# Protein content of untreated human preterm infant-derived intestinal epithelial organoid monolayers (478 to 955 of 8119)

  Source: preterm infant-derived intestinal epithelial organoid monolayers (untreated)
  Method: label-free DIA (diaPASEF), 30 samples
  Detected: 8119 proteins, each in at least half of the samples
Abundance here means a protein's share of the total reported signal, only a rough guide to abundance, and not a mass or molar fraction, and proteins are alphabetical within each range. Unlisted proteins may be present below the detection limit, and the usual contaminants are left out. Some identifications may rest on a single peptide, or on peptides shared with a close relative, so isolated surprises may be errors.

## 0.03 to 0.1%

| Symbol | Description |
| --- | --- |
| ACAA1 | 3-ketoacyl-CoA thiolase, peroxisomal |
| ACADS | Short-chain specific acyl-CoA dehydrogenase, mitochondrial |
| ACSL3 | Fatty acid CoA ligase Acsl3 |
| ACTN1 | Alpha-actinin-1 |
| ACTR3 | Actin-related protein 3 |
| ACY1 | Aminoacylase-1 |
| AHCY | Adenosylhomocysteinase |
| AKR1A1 | Aldo-keto reductase family 1 member A1 |
| AKR7A2 | Aflatoxin B1 aldehyde reductase member 2 |
| AKR7A3 | Aldo-keto reductase family 7 member A3 |
| ALDH1B1 | Aldehyde dehydrogenase X, mitochondrial |
| ANP32B | Acidic leucine-rich nuclear phosphoprotein 32 family member B |
| AOC1 | Diamine oxidase [copper-containing] |
| AP1B1 | AP-1 complex subunit beta-1 |
| AP2M1 | AP-2 complex subunit mu |
| AP2S1 | AP-2 complex subunit sigma |
| ARCN1 | Coatomer subunit delta |
| ARF6 | ADP-ribosylation factor 6 |
| ARFGEF2 | Brefeldin A-inhibited guanine nucleotide-exchange protein 2 |
| ARPC1B | Actin-related protein 2/3 complex subunit 1B |
| ARPC2 | Actin-related protein 2/3 complex subunit 2 |
| ATP5ME | ATP synthase F(0) complex subunit e, mitochondrial |
| ATP5MJ | ATP synthase F(0) complex subunit j, mitochondrial |
| ATP5MK | ATP synthase F(0) complex subunit k, mitochondrial |
| ATP5PB | ATP synthase peripheral stalk subunit b, mitochondrial |
| ATP6AP1 | V-type proton ATPase subunit S1 |
| BDH1 | D-beta-hydroxybutyrate dehydrogenase, mitochondrial |
| CALM1/CALM2/CALM3 | Calmodulin-1 |
| CAMK2D | Calcium/calmodulin-dependent protein kinase type II subunit delta |
| CAPN1 | Calpain-1 catalytic subunit |
| CAST | Calpastatin |
| CCT2 | T-complex protein 1 subunit beta |
| CCT3 | T-complex protein 1 subunit gamma |
| CCT4 | T-complex protein 1 subunit delta |
| CCT5 | T-complex protein 1 subunit epsilon |
| CCT6A | T-complex protein 1 subunit zeta |
| CCT7 | T-complex protein 1 subunit eta |
| CD63 | CD63 antigen |
| CDC42 | Cell division control protein 42 homolog |
| CDHR5 | Cadherin-related family member 5 |
| CEACAM5 | Cell adhesion molecule CEACAM5 |
| CHMP4B | Charged multivesicular body protein 4b |
| CISD1 | CDGSH iron-sulfur domain-containing protein 1 |
| CKB | Creatine kinase B-type |
| CMAS | N-acylneuraminate cytidylyltransferase |
| CNIH4 | Protein cornichon homolog 4 |
| CNN2 | Calponin-2 |
| CNP | 2',3'-cyclic-nucleotide 3'-phosphodiesterase |
| CNPY2 | Protein canopy homolog 2 |
| COMT | Catechol O-methyltransferase |
| COPB2 | Coatomer subunit beta' |
| CORO1B | Coronin-1B |
| CORO1C | Coronin-1C |
| CORO2A | Coronin-2A |
| CRKL | Crk-like protein |
| CROCC | Rootletin |
| CTSZ | Cathepsin Z |
| CYC1 | Cytochrome c1, heme protein, mitochondrial |
| CYSTM1 | Cysteine-rich and transmembrane domain-containing protein 1 |
| DARS1 | Aspartate--tRNA ligase, cytoplasmic |
| DDT | D-dopachrome decarboxylase |
| DDX17 | Probable ATP-dependent RNA helicase DDX17 |
| DHX9 | ATP-dependent RNA helicase A |
| DLD | Dihydrolipoyl dehydrogenase, mitochondrial |
| DOCK5 | Dedicator of cytokinesis protein 5 |
| DSTN | Destrin |
| DYNLL1 | Dynein light chain 1, cytoplasmic |
| ECI1 | Enoyl-CoA delta isomerase 1, mitochondrial |
| EEF1D | Elongation factor 1-delta |
| EFHD2 | EF-hand domain-containing protein D2 |
| EML4 | Echinoderm microtubule-associated protein-like 4 |
| EPB41L2 | Band 4.1-like protein 2 |
| EPS8L3 | Epidermal growth factor receptor kinase substrate 8-like protein 3 |
| ERG28 | Ergosterol biosynthetic protein 28 homolog |
| FAU | Ubiquitin-like FUBI-ribosomal protein eS30 fusion protein |
| FBXO2 | F-box only protein 2 |
| FCGRT | IgG receptor FcRn large subunit p51 |
| FKBP1A | Peptidyl-prolyl cis-trans isomerase FKBP1A |
| FLNA | Filamin-A |
| FUS | RNA-binding protein FUS |
| FXYD3 | FXYD domain-containing ion transport regulator 3 |
| GFPT1 | Glutamine--fructose-6-phosphate aminotransferase [isomerizing] 1 |
| GHDC | GH3 domain-containing protein |
| GLO1 | Lactoylglutathione lyase |
| GNAS | Guanine nucleotide-binding protein G(s) subunit alpha isoforms XLas |
| GPD2 | Glycerol-3-phosphate dehydrogenase, mitochondrial |
| HDHD3 | Haloacid dehalogenase-like hydrolase domain-containing protein 3 |
| HIBCH | 3-hydroxyisobutyryl-CoA hydrolase, mitochondrial |
| HINT1 | Adenosine 5'-monophosphoramidase HINT1 |
| HLA-C | HLA class I histocompatibility antigen, C alpha chain |
| HMGB1 | High mobility group protein B1 |
| HNRNPH2 | Heterogeneous nuclear ribonucleoprotein H2 |
| HNRNPL | Heterogeneous nuclear ribonucleoprotein L |
| HP1BP3 | Heterochromatin protein 1-binding protein 3 |
| HSP90AB2P | Putative heat shock protein HSP 90-beta 2 |
| HYOU1 | Hypoxia up-regulated protein 1 |
| IDH3A | Isocitrate dehydrogenase [NAD] subunit alpha, mitochondrial |
| IDI1 | Isopentenyl-diphosphate Delta-isomerase 1 |
| IGF2BP1 | Insulin-like growth factor 2 mRNA-binding protein 1 |
| IHH | Indian hedgehog protein |
| ILF3 | Interleukin enhancer-binding factor 3 |
| ITGA6 | Integrin alpha-6 |
| ITGB1 | Integrin beta-1 |
| ITGB4 | Integrin beta-4 |
| IVD | Isovaleryl-CoA dehydrogenase, mitochondrial |
| KHDRBS1 | KH domain-containing, RNA-binding, signal transduction-associated protein 1 |
| LAMP2 | Lysosome-associated membrane glycoprotein 2 |
| LBR | Delta(14)-sterol reductase LBR |
| LGALS1 | Galectin-1 |
| LGALS7 | Galectin-7 |
| LMAN1 | Protein ERGIC-53 |
| LMNB1 | Lamin-B1 |
| LMO7 | LIM domain only protein 7 |
| LRPPRC | Leucine-rich PPR motif-containing protein, mitochondrial |
| MANF | Mesencephalic astrocyte-derived neurotrophic factor |
| MAOA | Amine oxidase [flavin-containing] A |
| MB21D2 | Nucleotidyltransferase MB21D2 |
| MBOAT7 | Membrane-bound acylglycerophosphatidylinositol O-acyltransferase MBOAT7 |
| MOGS | Mannosyl-oligosaccharide glucosidase |
| MVD | Diphosphomevalonate decarboxylase |
| MYL3 | Myosin light chain 3 |
| MYO15B | Unconventional myosin-XVB |
| MYO1A | Unconventional myosin-Ia |
| MYO1C | Unconventional myosin-Ic |
| MYO7B | Unconventional myosin-VIIb |
| NDUFA6 | NADH dehydrogenase [ubiquinone] 1 alpha subcomplex subunit 6 |
| NDUFA9 | NADH dehydrogenase [ubiquinone] 1 alpha subcomplex subunit 9, mitochondrial |
| NDUFB10 | NADH dehydrogenase [ubiquinone] 1 beta subcomplex subunit 10 |
| NDUFS2 | NADH dehydrogenase [ubiquinone] iron-sulfur protein 2, mitochondrial |
| NDUFS3 | NADH dehydrogenase [ubiquinone] iron-sulfur protein 3, mitochondrial |
| NDUFS8 | NADH dehydrogenase [ubiquinone] iron-sulfur protein 8, mitochondrial |
| NDUFV2 | NADH dehydrogenase [ubiquinone] flavoprotein 2, mitochondrial |
| NIT2 | Omega-amidase NIT2 |
| NONO | Non-POU domain-containing octamer-binding protein |
| NPC2 | NPC intracellular cholesterol transporter 2 |
| OSTC | Oligosaccharyltransferase complex subunit OSTC |
| P4HA2 | Prolyl 4-hydroxylase subunit alpha-2 |
| PABPC1 | Polyadenylate-binding protein 1 |
| PABPC4 | Polyadenylate-binding protein 4 |
| PARK7 | Parkinson disease protein 7 |
| PDHA1 | Pyruvate dehydrogenase E1 component subunit alpha, somatic form, mitochondrial |
| PDHB | Pyruvate dehydrogenase E1 component subunit beta, mitochondrial |
| PDLIM5 | PDZ and LIM domain protein 5 |
| PHGDH | D-3-phosphoglycerate dehydrogenase |
| PITRM1 | Presequence protease, mitochondrial |
| PKP2 | Plakophilin-2 |
| PLCB3 | 1-phosphatidylinositol 4,5-bisphosphate phosphodiesterase beta-3 |
| PLIN3 | Perilipin-3 |
| PNP | Purine nucleoside phosphorylase |
| PPA1 | Inorganic pyrophosphatase |
| PPIC | Peptidyl-prolyl cis-trans isomerase C |
| PPP1CB | Serine/threonine-protein phosphatase PP1-beta catalytic subunit |
| PPP2R1A | Serine/threonine-protein phosphatase 2A 65 kDa regulatory subunit A alpha isoform |
| PRDX4 | Peroxiredoxin-4 |
| PRPF6 | Pre-mRNA-processing factor 6 |
| PSMA6 | Proteasome subunit alpha type-6 |
| PSMA7 | Proteasome subunit alpha type-7 |
| PSMD5 | 26S proteasome non-ATPase regulatory subunit 5 |
| QPRT | Nicotinate-nucleotide pyrophosphorylase [carboxylating] |
| RAB1B | Ras-related protein Rab-1B |
| RAB2A | Ras-related protein Rab-2A |
| RAB8A | Ras-related protein Rab-8A |
| RALY | RNA-binding protein Raly |
| RAP1A | Ras-related protein Rap-1A |
| RAP1B | Ras-related protein Rap-1b |
| RARS2 | Probable arginine--tRNA ligase, mitochondrial |
| RDH11 | Retinol dehydrogenase 11 |
| REEP6 | Receptor expression-enhancing protein 6 |
| RER1 | Protein RER1 |
| RHOB | Rho-related GTP-binding protein RhoB |
| RPL21 | Large ribosomal subunit protein eL21 |
| RPL29 | Large ribosomal subunit protein eL29 |
| RPL32 | Large ribosomal subunit protein eL32 |
| RPL37A | Large ribosomal subunit protein eL43 |
| RPL6 | Large ribosomal subunit protein eL6 |
| RPL9 | Large ribosomal subunit protein uL6 |
| RPS11 | Small ribosomal subunit protein uS17 |
| RPS12 | Small ribosomal subunit protein eS12 |
| RPS14 | Small ribosomal subunit protein uS11 |
| RPS2 | Small ribosomal subunit protein uS5 |
| RPS21 | Small ribosomal subunit protein eS21 |
| RPS5 | Small ribosomal subunit protein uS7 |
| S100A14 | Protein S100-A14 |
| SCAMP2 | Secretory carrier-associated membrane protein 2 |
| SCARB2 | Lysosome membrane protein 2 |
| SEC11A | Signal peptidase complex catalytic subunit SEC11A |
| SEC23A | Protein transport protein Sec23A |
| SEC61A1 | Protein transport protein Sec61 subunit alpha isoform 1 |
| SEPTIN9 | Septin-9 |
| SERPINH1 | Serpin H1 |
| SFN | 14-3-3 protein sigma |
| SGPL1 | Sphingosine-1-phosphate lyase 1 |
| SLC11A2 | Natural resistance-associated macrophage protein 2 |
| SLC22A3 | Solute carrier family 22 member 3 |
| SLC25A10 | Mitochondrial dicarboxylate carrier |
| SLC25A11 | Mitochondrial 2-oxoglutarate/malate carrier protein |
| SLC2A1 | Solute carrier family 2, facilitated glucose transporter member 1 |
| SLC67A1 | Solute carrier family 67 member A1 |
| SLC6A8 | Sodium- and chloride-dependent creatine transporter 1 |
| SND1 | Staphylococcal nuclease domain-containing protein 1 |
| SNRPA | U1 small nuclear ribonucleoprotein A |
| SNRPD1 | Small nuclear ribonucleoprotein Sm D1 |
| SNX9 | Sorting nexin-9 |
| SOD1 | Superoxide dismutase [Cu-Zn] |
| SOD2 | Superoxide dismutase [Mn], mitochondrial |
| SPINT1 | Kunitz-type protease inhibitor 1 |
| SQLE | Squalene monooxygenase |
| SRI | Sorcin |
| SRSF2 | Serine/arginine-rich splicing factor 2 |
| SSBP1 | Single-stranded DNA-binding protein, mitochondrial |
| SSR4 | Translocon-associated protein subunit delta |
| ST13 | Hsc70-interacting protein |
| STBD1 | Starch-binding domain-containing protein 1 |
| STIP1 | Stress-induced-phosphoprotein 1 |
| STOM | Stomatin |
| STOML2 | Stomatin-like protein 2, mitochondrial |
| STT3B | Dolichyl-diphosphooligosaccharide--protein glycosyltransferase subunit STT3B |
| SUMO3 | Small ubiquitin-related modifier 3 |
| TALDO1 | Transaldolase |
| TKFC | Triokinase/FMN cyclase |
| TM9SF3 | Transmembrane 9 superfamily member 3 |
| TMCO1 | Calcium load-activated calcium channel |
| TMED4 | Transmembrane emp24 domain-containing protein 4 |
| TMED9 | Transmembrane emp24 domain-containing protein 9 |
| TMPO | Lamina-associated polypeptide 2, isoform alpha |
| TPM4 | Tropomyosin alpha-4 chain |
| TUBA4B | Tubulin-like protein alpha-4B |
| TWF1 | Twinfilin-1 |
| TXNDC12 | Thioredoxin domain-containing protein 12 |
| TXNDC5 | Thioredoxin domain-containing protein 5 |
| UBA1 | Ubiquitin-like modifier-activating enzyme 1 |
| UBA3 | NEDD8-activating enzyme E1 catalytic subunit |
| UGP2 | UTP--glucose-1-phosphate uridylyltransferase |
| UGT1A10 | UDP-glucuronosyltransferase 1A10 |
| UGT1A6 | UDP-glucuronosyltransferase 1A6 |
| UQCRB | Cytochrome b-c1 complex subunit 7 |
| UQCRFS1 | Cytochrome b-c1 complex subunit Rieske, mitochondrial |
| VAMP2 | Vesicle-associated membrane protein 2 |
| VCL | Vinculin |
| XRCC5 | X-ray repair cross-complementing protein 5 |
| YWHAH | 14-3-3 protein eta |
| YWHAQ | 14-3-3 protein theta |

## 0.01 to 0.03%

| Symbol | Protein name |
| --- | --- |
| ABHD11 | sn-1-specific diacylglycerol lipase ABHD11 |
| ABHD16A | Phosphatidylserine lipase ABHD16A |
| ACO1 | Cytoplasmic aconitate hydratase |
| ACOT11 | Acyl-coenzyme A thioesterase 11 |
| ACOX1 | Peroxisomal acyl-coenzyme A oxidase 1 |
| ACP1 | Low molecular weight phosphotyrosine protein phosphatase |
| ACSL1 | Long-chain-fatty-acid--CoA ligase 1 |
| ADD1 | Alpha-adducin |
| AHCYL1 | S-adenosylhomocysteine hydrolase-like protein 1 |
| AIFM1 | Apoptosis-inducing factor 1, mitochondrial |
| AKR1B10 | Aldo-keto reductase family 1 member B10 |
| ALDH7A1 | Alpha-aminoadipic semialdehyde dehydrogenase |
| ALYREF | THO complex subunit 4 |
| ANP32A | Acidic leucine-rich nuclear phosphoprotein 32 family member A |
| ANXA1 | Annexin A1 |
| ANXA13 | Annexin A13 |
| AP1G1 | AP-1 complex subunit gamma-1 |
| AP2A1 | AP-2 complex subunit alpha-1 |
| AP2B1 | AP-2 complex subunit beta |
| API5 | Apoptosis inhibitor 5 |
| APMAP | Adipocyte plasma membrane-associated protein |
| ARFGEF1 | Brefeldin A-inhibited guanine nucleotide-exchange protein 1 |
| ARL1 | ADP-ribosylation factor-like protein 1 |
| ASS1 | Argininosuccinate synthase |
| ATAD3B | ATPase family AAA domain-containing protein 3B |
| ATP6V1A | V-type proton ATPase catalytic subunit A |
| B3GALT5 | Beta-1,3-galactosyltransferase 5 |
| BPNT1 | 3'(2'),5'-bisphosphate nucleotidase 1 |
| BZW1 | eIF5-mimic protein 2 |
| CAPZA2 | F-actin-capping protein subunit alpha-2 |
| CASK | Peripheral plasma membrane protein CASK |
| CD2AP | CD2-associated protein |
| CD9 | CD9 antigen |
| CDHR2 | Cadherin-related family member 2 |
| CEPT1 | Choline/ethanolaminephosphotransferase 1 |
| CIB1 | Calcium and integrin-binding protein 1 |
| CISD2 | CDGSH iron-sulfur domain-containing protein 2 |
| CLINT1 | Clathrin interactor 1 |
| COPG1 | Coatomer subunit gamma-1 |
| COX5B | Cytochrome c oxidase subunit 5B, mitochondrial |
| COX7A2 | Cytochrome c oxidase subunit 7A2, mitochondrial |
| CPNE3 | Copine-3 |
| CPT1A | Carnitine O-palmitoyltransferase 1, liver isoform |
| CRYZL1 | Quinone oxidoreductase-like protein 1 |
| CSNK1A1 | Casein kinase I isoform alpha |
| CTSA | Lysosomal protective protein |
| CTTN | Src substrate cortactin |
| DAZAP1 | DAZ-associated protein 1 |
| DCXR | L-xylulose reductase |
| DDAH1 | N(G),N(G)-dimethylarginine dimethylaminohydrolase 1 |
| DDX23 | Probable ATP-dependent RNA helicase DDX23 |
| DDX3X | ATP-dependent RNA helicase DDX3X |
| DHCR24 | Delta(24)-sterol reductase |
| DLAT | Dihydrolipoyllysine-residue acetyltransferase component of pyruvate dehydrogenase complex, mitochondrial |
| DPP4 | Dipeptidyl peptidase 4 |
| DUOX2 | Dual oxidase 2 |
| DUSP15 | Dual specificity protein phosphatase 15 |
| DYNC1H1 | Cytoplasmic dynein 1 heavy chain 1 |
| ECI2 | Enoyl-CoA delta isomerase 2 |
| EIF2S3 | Eukaryotic translation initiation factor 2 subunit 3 |
| EIF3A | Eukaryotic translation initiation factor 3 subunit A |
| EIF5 | Eukaryotic translation initiation factor 5 |
| EIF6 | Eukaryotic translation initiation factor 6 |
| ELAVL1 | ELAV-like protein 1 |
| ERAP1 | Endoplasmic reticulum aminopeptidase 1 |
| ERH | Enhancer of rudimentary homolog |
| ERMP1 | Endoplasmic reticulum metallopeptidase 1 |
| EWSR1 | RNA-binding protein EWS |
| FADS2 | Acyl-CoA 6-desaturase |
| FAHD1 | Oxaloacetate tautomerase FAHD1, mitochondrial |
| FARSB | Phenylalanine--tRNA ligase beta subunit |
| FBL | rRNA 2'-O-methyltransferase fibrillarin |
| FNBP1L | Formin-binding protein 1-like |
| FUCA1 | Tissue alpha-L-fucosidase |
| GALNT3 | Polypeptide N-acetylgalactosaminyltransferase 3 |
| GLB1 | Beta-galactosidase |
| GLRX3 | Glutaredoxin-3 |
| GNG12 | Guanine nucleotide-binding protein G(I)/G(S)/G(O) subunit gamma-12 |
| GPRC5A | Retinoic acid-induced protein 3 |
| GSR | Glutathione reductase, mitochondrial |
| GSTA2 | Glutathione S-transferase A2 |
| H1-1 | Histone H1.1 |
| H2AC4/H2AC25/H2AC6 | Histone H2A type 1-B/E |
| HEXA | Beta-hexosaminidase subunit alpha |
| HEXB | Beta-hexosaminidase subunit beta |
| HIBADH | 3-hydroxyisobutyrate dehydrogenase, mitochondrial |
| HMGA1 | High mobility group protein HMG-I/HMG-Y |
| HMGB2 | High mobility group protein B2 |
| HMGCL | Hydroxymethylglutaryl-CoA lyase, mitochondrial |
| HMGCS1 | Hydroxymethylglutaryl-CoA synthase, cytoplasmic |
| HMOX2 | Heme oxygenase 2 |
| HNRNPH3 | Heterogeneous nuclear ribonucleoprotein H3 |
| HNRNPR | Heterogeneous nuclear ribonucleoprotein R |
| HSDL2 | Hydroxysteroid dehydrogenase-like protein 2 |
| IGF2BP2 | Insulin-like growth factor 2 mRNA-binding protein 2 |
| ILF2 | Interleukin enhancer-binding factor 2 |
| ILVBL | 2-hydroxyacyl-CoA lyase 2 |
| IQGAP2 | Ras GTPase-activating-like protein IQGAP2 |
| ITGA2 | Integrin alpha-2 |
| KIAA1671 | Uncharacterized protein KIAA1671 |
| KIAA2013 | Uncharacterized protein KIAA2013 |
| KPNB1 | Importin subunit beta-1 |
| KRAS | GTPase KRas |
| LAMA1 | Laminin subunit alpha-1 |
| LAMB3 | Laminin subunit beta-3 |
| LAMC1 | Laminin subunit gamma-1 |
| LAMP1 | Lysosome-associated membrane glycoprotein 1 |
| LDHAL6B | L-lactate dehydrogenase A-like 6B |
| LLGL2 | LLGL scribble cell polarity complex component 2 |
| LMNB2 | Lamin-B2 |
| LRBA | Lipopolysaccharide-responsive and beige-like anchor protein |
| LRRC1 | Leucine-rich repeat-containing protein 1 |
| LTA4H | Leukotriene A-4 hydrolase |
| LYN | Tyrosine-protein kinase Lyn |
| MAP3K3 | Mitogen-activated protein kinase kinase kinase 3 |
| MAP3K6 | Mitogen-activated protein kinase kinase kinase 6 |
| MARCKSL1 | MARCKS-related protein |
| MATR3 | Matrin-3 |
| MCCC2 | Methylcrotonoyl-CoA carboxylase beta chain, mitochondrial |
| MCU | Calcium uniporter protein, mitochondrial |
| MEP1A | Meprin A subunit alpha |
| MFSD10 | Major facilitator superfamily domain-containing protein 10 |
| MLXIP | MLX-interacting protein |
| MPST | 3-mercaptopyruvate sulfurtransferase |
| MRPL13 | Large ribosomal subunit protein uL13m |
| MYO6 | Unconventional myosin-VI |
| NACA | Nascent polypeptide-associated complex subunit alpha, muscle-specific form |
| NARS1 | Asparagine--tRNA ligase, cytoplasmic |
| NASP | Nuclear autoantigenic sperm protein |
| NDUFA11 | NADH dehydrogenase [ubiquinone] 1 alpha subcomplex subunit 11 |
| NDUFS1 | NADH-ubiquinone oxidoreductase 75 kDa subunit, mitochondrial |
| NDUFV1 | NADH dehydrogenase [ubiquinone] flavoprotein 1, mitochondrial |
| NIPSNAP2 | Protein NipSnap homolog 2 |
| NPEPPS | Puromycin-sensitive aminopeptidase |
| NQO1 | NAD(P)H dehydrogenase [quinone] 1 |
| OCIAD2 | OCIA domain-containing protein 2 |
| PA2G4 | Proliferation-associated protein 2G4 |
| PAICS | Bifunctional phosphoribosylaminoimidazole carboxylase/phosphoribosylaminoimidazole succinocarboxamide synthetase |
| PERP | p53 apoptosis effector related to PMP-22 |
| PGD | 6-phosphogluconate dehydrogenase, decarboxylating |
| PLOD3 | Multifunctional procollagen lysine hydroxylase and glycosyltransferase LH3 |
| PLP2 | Proteolipid protein 2 |
| PLS3 | Plastin-3 |
| PON2 | Serum paraoxonase/arylesterase 2 |
| PPP2CA | Serine/threonine-protein phosphatase 2A catalytic subunit alpha isoform |
| PPP4R3A | Serine/threonine-protein phosphatase 4 regulatory subunit 3A |
| PREP | Prolyl endopeptidase |
| PRKDC | DNA-dependent protein kinase catalytic subunit |
| PSMA3 | Proteasome subunit alpha type-3 |
| PSMA4 | Proteasome subunit alpha type-4 |
| PSMA5 | Proteasome subunit alpha type-5 |
| PSMB1 | Proteasome subunit beta type-1 |
| PSMB2 | Proteasome subunit beta type-2 |
| PSMC3 | 26S proteasome regulatory subunit 6A |
| PSMD1 | 26S proteasome non-ATPase regulatory subunit 1 |
| PSMD2 | 26S proteasome non-ATPase regulatory subunit 2 |
| PTPN1 | Tyrosine-protein phosphatase non-receptor type 1 |
| PYGB | Glycogen phosphorylase, brain form |
| RAB18 | Ras-related protein Rab-18 |
| RAB25 | Ras-related protein Rab-25 |
| RALA | Ras-related protein Ral-A |
| RARS1 | Arginine--tRNA ligase, cytoplasmic |
| RBBP7 | Histone-binding protein RBBP7 |
| RBM47 | RNA-binding protein 47 |
| RCC1 | Regulator of chromosome condensation |
| RCN1 | Reticulocalbin-1 |
| RECQL | ATP-dependent DNA helicase Q1 |
| RETSAT | All-trans-retinol 13,14-reductase |
| RNPEP | Aminopeptidase B |
| RPL26 | Large ribosomal subunit protein uL24 |
| RPL36AL | Ribosomal protein eL42-like |
| RPL38 | Large ribosomal subunit protein eL38 |
| RPL39/RPL39P5 | Large ribosomal subunit protein eL39 |
| RPS26 | Small ribosomal subunit protein eS26 |
| RRAS | Ras-related protein R-Ras |
| S100A11 | Protein S100-A11 |
| SACM1L | Phosphatidylinositol-3-phosphatase SAC1 |
| SAR1B | Small COPII coat GTPase SAR1B |
| SARG | Specifically androgen-regulated gene protein |
| SARNP | SAP domain-containing ribonucleoprotein |
| SCCPDH | Saccharopine dehydrogenase-like oxidoreductase |
| SCRIB | Protein scribble homolog |
| SEC13 | Protein SEC13 homolog |
| SEC61B | Protein transport protein Sec61 subunit beta |
| SEPTIN2 | Septin-2 |
| SET | Protein SET |
| SH3BGRL3 | SH3 domain-binding glutamic acid-rich-like protein 3 |
| SIAE | Sialate O-acetylesterase |
| SKP1 | S-phase kinase-associated protein 1 |
| SLC25A13 | Electrogenic aspartate/glutamate antiporter SLC25A13, mitochondrial |
| SLC25A4 | ADP/ATP translocase 1 |
| SLC35A3 | UDP-N-acetylglucosamine transporter |
| SLC3A2 | Amino acid transporter heavy chain SLC3A2 |
| SLC5A1 | Sodium/glucose cotransporter 1 |
| SLIRP | SRA stem-loop-interacting RNA-binding protein, mitochondrial |
| SNRPGP15/SNRPG | Putative small nuclear ribonucleoprotein G-like protein 15 |
| SPG21 | Maspardin |
| SRP14 | Signal recognition particle 14 kDa protein |
| SRSF3 | Serine/arginine-rich splicing factor 3 |
| SRSF7 | Serine/arginine-rich splicing factor 7 |
| STX7 | Syntaxin-7 |
| SUCLA2 | Succinate--CoA ligase [ADP-forming] subunit beta, mitochondrial |
| TAX1BP3 | Tax1-binding protein 3 |
| TBC1D9B | TBC1 domain family member 9B |
| TCP1 | T-complex protein 1 subunit alpha |
| TECR | Very-long-chain enoyl-CoA reductase |
| TJP2 | Tight junction protein 2 |
| TLN1 | Talin-1 |
| TM7SF2 | Delta(14)-sterol reductase TM7SF2 |
| TM9SF2 | Transmembrane 9 superfamily member 2 |
| TM9SF4 | Transmembrane 9 superfamily member 4 |
| TMBIM1 | Protein lifeguard 3 |
| TMED2 | Transmembrane emp24 domain-containing protein 2 |
| TMED5 | Transmembrane emp24 domain-containing protein 5 |
| TMEM14C | Transmembrane protein 14C |
| TMEM167A | Protein kish-A |
| TMOD3 | Tropomodulin-3 |
| TMX1 | Thioredoxin-related transmembrane protein 1 |
| TOMM70 | Mitochondrial import receptor subunit TOM70 |
| TPD52 | Tumor protein D52 |
| TPP1 | Tripeptidyl-peptidase 1 |
| TPP2 | Tripeptidyl-peptidase 2 |
| TRAM1 | Translocating chain-associated membrane protein 1 |
| TTC38 | Tetratricopeptide repeat protein 38 |
| U2AF2 | Splicing factor U2AF 65 kDa subunit |
| UBE2D3 | Ubiquitin-conjugating enzyme E2 D3 |
| UBE2N | Ubiquitin-conjugating enzyme E2 N |
| UBE2V1 | Ubiquitin-conjugating enzyme E2 variant 1 |
| UFM1 | Ubiquitin-fold modifier 1 |
| UGGT1 | UDP-glucose:glycoprotein glucosyltransferase 1 |
| UGT1A8 | UDP-glucuronosyltransferase 1A8 |
| UQCRQ | Cytochrome b-c1 complex subunit 8 |
| VAPB | Vesicle-associated membrane protein-associated protein B/C |
| VKORC1 | Vitamin K epoxide reductase complex subunit 1 |
| VPS35 | Vacuolar protein sorting-associated protein 35 |
| YBX1 | Y-box-binding protein 1 |